Title: SLC4A11 – Solute carrier family 4 member 11, Homo sapiens

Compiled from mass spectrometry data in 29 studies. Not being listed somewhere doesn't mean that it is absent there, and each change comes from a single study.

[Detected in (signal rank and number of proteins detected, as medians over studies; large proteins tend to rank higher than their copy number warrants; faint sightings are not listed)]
  PSN1 cells; no. 2600 of 8900 (1 study)
  A2780 cells; no. 2600 of 7300 (1 study)
  HCT116 cells; no. 4800 of 9000 (2 studies, 2600 to 7000)
  glioma stem cells; no. 4300 of 7000 (1 study)
  pancreatic cancer cells; no. 4200 of 6300 (1 study)
  MDA-MB-468 cells; no. 5700 of 11000 (1 study)
  KYSE-270 cells; no. 5100 of 8300 (1 study)
  PC-3 cells; no. 5100 of 7900 (2 studies, 4200 to 5900)
  induced pluripotent stem cells; no. 5000 of 7300 (1 study)
  HAP1 cells; no. 4900 of 7100 (1 study)
  PANC-1 cells; no. 5500 of 8400 (1 study)
  Huh7 cells; no. 5600 of 8600 (2 studies, 4800 to 6400)
  SNU-C5 cells; no. 5400 of 8000 (1 study)
  SNU-C5 cells (Homo sapiens with Escherichia coli); no. 5900 of 9100 (1 study)
  NCI-H660 cells; no. 6600 of 9500 (1 study)

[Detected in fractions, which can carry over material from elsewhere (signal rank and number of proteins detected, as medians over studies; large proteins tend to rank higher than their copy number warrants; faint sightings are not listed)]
  HaCaT cells, cell surface; no. 260 of 1100 (1 study)
  PANC-1 cells, cell surface; no. 390 of 1400 (1 study)

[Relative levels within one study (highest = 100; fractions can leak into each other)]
  HCC1937 cells 100, SK-BR-3 cells 69, HCC1569 cells 59, HCC70 cells 59, down to MCF7 cells 27
  HCC1143 cells 100, SUM149PT cells 57, HCC38 cells 48, MDA-MB-157 cells 48, down to T47D cells 35
  BV-173 cells cell surface 100, TOM-1 cells cell surface 35, REH cells cell surface 26, RS4;11 cells cell surface 25

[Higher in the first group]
  FBL knockdown vs scrambled control, 96 h — cultured human cells — 1.5-fold (n=3)
  STM METTL3 inhibitor vs DMSO — cultured human cells — 1.6-fold (n=4)
  PRMT6 knockout vs none, both in JMJD5 knockout cells — human HepG2 cells — 1.5-fold (n=3)
  squamous cell carcinoma vs adenocarcinoma — early-stage non-small cell lung cancer tumours — 2.1-fold (n=32)
  palbociclib (7 days) vs DMSO, in serum-containing medium — human MDA-MB-231 breast cancer cells — 1.8-fold (n=2)
  palbociclib (7 days) vs DMSO, serum-free medium for the last 24 h — human MDA-MB-231 breast cancer cells — 1.4-fold (n=3)
  RMC-7977 (168 h) vs DMSO — human PANC-1 pancreatic cancer cells — 2-fold (n=3)
  PC3 prostate cancer cells vs benign RWPE-1 cells, both in MEM — human PC3 prostate cancer cells vs human RWPE-1 benign prostate epithelial cells — 3.8-fold (n=3)

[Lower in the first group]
  22Rv1 prostate cancer cells vs benign RWPE-1 cells, both in MEM — human 22Rv1 prostate cancer cells vs human RWPE-1 benign prostate epithelial cells — quantified only in RWPE-1 MEM (n=3)
  5 µM FRB44 vs untreated — patient-derived GNS166 glioma stem cells cultured as adherent neural stem cell cultures — 1.7-fold (n=4)
  5 µM FRB56 vs untreated — patient-derived GNS166 glioma stem cells cultured as adherent neural stem cell cultures — 1.8-fold (n=4)
  induced hepatocytes vs iPSCs, both control — induced hepatocytes differentiated from human iPSCs in culture vs human induced pluripotent stem cells — quantified only in iPSC control (n=5)
  iPSC-derived endothelial cells (day 21) vs undifferentiated iPSCs — human iPSC-derived endothelial cells vs human induced pluripotent stem cells — quantified only in iPSC (n=3)
  LNCaP prostate cancer cells vs benign RWPE-1 cells, both in MEM — human LNCaP prostate cancer cells vs human RWPE-1 benign prostate epithelial cells — quantified only in RWPE-1 MEM (n=3)
  EZH2 inhibitor vs DMSO — human OCI-Ly18 diffuse large B cell lymphoma cells — 29-fold (n=4)
  compound T (48 h) vs DMSO — human PC3 cells — 2.9-fold (n=3)
  TBXT-inhibiting DARPin D4 vs control DARPin E3_5, both with non-targeting sgRNA — human UM-Chor1 chordoma cells expressing Cas9 — 6.9-fold (n=3)
  TBXT-inhibiting DARPin D4 vs control DARPin E3_5, both with IGFBP3 knockout — human UM-Chor1 chordoma cells expressing Cas9 — 8.1-fold (n=3)

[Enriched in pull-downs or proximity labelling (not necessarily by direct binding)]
  anti-PD-L1 proximity biotinylation pull-down vs IgG1 isotype control — streptavidin pull-downs of surface proximity-biotinylated proteins from human BLM melanoma cells — quantified only in anti-PD-L1 (n=3)